== Cricetulus griseus Hypoxia up-regulated protein 1 (I79_020107) ==

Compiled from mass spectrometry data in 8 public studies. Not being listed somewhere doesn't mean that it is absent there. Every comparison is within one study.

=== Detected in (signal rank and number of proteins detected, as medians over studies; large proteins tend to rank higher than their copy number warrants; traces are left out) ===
CHO-K1GS cells [no. 27 of 4700 (1 study)]
CHO-K1 cells [no. 53 of 3700 (4 studies, 13 to 220)]
CHO cells [no. 39 of 1100 (1 study)]
V79 cells [no. 350 of 2200 (1 study)]

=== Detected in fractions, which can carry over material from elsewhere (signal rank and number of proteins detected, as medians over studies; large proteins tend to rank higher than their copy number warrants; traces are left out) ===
CHO cells, subcellular fractions pooled [no. 26 of 4600 (1 study)]
CHO cells, culture medium [no. 160 of 1400 (1 study)]

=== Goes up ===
CHO DP-12 cells in fed-batch suspension culture, day 6; concentrated feed (hyperosmolality) vs control medium addition, day 6: 1.6x (n=4)
CHO DP-12 cells in fed-batch suspension culture, day 8; concentrated feed (hyperosmolality) vs control medium addition, day 8: 1.9x (n=4)